# rplS – Large ribosomal subunit protein bL19 in Staphylococcus aureus [Q2FZ42]

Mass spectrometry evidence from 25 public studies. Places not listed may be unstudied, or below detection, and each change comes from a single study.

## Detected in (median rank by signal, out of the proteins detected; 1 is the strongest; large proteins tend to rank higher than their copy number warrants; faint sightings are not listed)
  cultured cells; rank 80 of 1300 (22 studies, middle half 50 to 280)

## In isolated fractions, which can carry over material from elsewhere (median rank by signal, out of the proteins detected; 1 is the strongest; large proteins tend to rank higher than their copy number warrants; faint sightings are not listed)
  cultured cells, cell surface; rank 32 of 560 (1 study)
  cultured cells, cytoplasm; rank 110 of 730 (1 study)
  cultured cells, culture medium; rank 210 of 1100 (2 studies, 160 to 260)

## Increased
  Staphylococcus aureus USA300 JE2 strains grown in Mueller-Hinton broth; monensin-resistant mutant 2 vs susceptible parent strain: 1.4x (n=2)
  Staphylococcus aureus USA300 JE2 strains grown in Mueller-Hinton broth; monensin-resistant mutant 3 vs susceptible parent strain: 1.3x (n=2)
  Staphylococcus aureus USA300 JE2 strains grown in Mueller-Hinton broth; monensin-resistant mutant 4 vs susceptible parent strain: 1.5x (n=2)

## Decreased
  Staphylococcus aureus strain BPH2819 cultured cells; pooled human serum (2 h) vs RPMI 1640 medium (2 h): 2x (n=6)
  secreted proteins from Staphylococcus aureus USA300 LAC cultures grown in TSB; 6 h vs 3 h of growth: 2.4x (n=4)
  Staphylococcus aureus USA300 JE2 cultures in BHI broth; cefazolin (16 µg/mL) vs untreated: 1.9x (n=3)
  Staphylococcus aureus JE2 (MRSA) cultures grown on agar; growth in milk vs growth on BHI: 1.7x (n=5)

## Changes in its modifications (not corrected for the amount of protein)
  S13 phosphorylation (Q2FZ42): Staphylococcus aureus cultures exposed to acidic DMEM; stp deletion vs wild type: quantified only in wild type (n=4)
  S68 phosphorylation (Q2FZ42): Staphylococcus aureus cultures exposed to acidic DMEM; stp deletion vs wild type: 2.3x lower (n=4)
  T11 phosphorylation (Q2FZ42): Staphylococcus aureus cultures exposed to acidic DMEM; stp deletion vs wild type: 46x higher (n=4)
  T11 phosphorylation (Q2FZ42): Staphylococcus aureus cultures exposed to acidic DMEM; pknB deletion vs wild type: 3.6x lower (n=4)
  T11 phosphorylation (Q2FZ42): Staphylococcus aureus NCTC 8325 cells; stp deletion vs wild type, both at pH 5.5: 40x higher (n=4)
  T11 phosphorylation (Q2FZ42): Staphylococcus aureus NCTC 8325 cells; acidic pH 5.5 vs pH 7.4, wild type: 7.6x higher (n=4)
  T2 phosphorylation (Q2FZ42): Staphylococcus aureus cultures exposed to acidic DMEM; stp deletion vs wild type: quantified only in wild type (n=4)
  T2 phosphorylation (Q2FZ42): Staphylococcus aureus cultures exposed to acidic DMEM; pknB deletion vs wild type: 2.2x lower (n=4)
  T38 phosphorylation (Q2FZ42): Staphylococcus aureus cultures exposed to acidic DMEM; stp deletion vs wild type: quantified only in wild type (n=4)